## SigF-like NTF2-like domain-containing protein (NCU07661) in Neurospora crassa

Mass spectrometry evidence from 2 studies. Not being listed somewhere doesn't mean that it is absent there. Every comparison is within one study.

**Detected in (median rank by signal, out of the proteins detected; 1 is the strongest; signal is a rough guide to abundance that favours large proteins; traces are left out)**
* conidia; no. 1000 of 3600 (1 study)
* cultured cells; no. 1700 of 3600 (1 study)
* mycelium; no. 1700 of 3600 (1 study)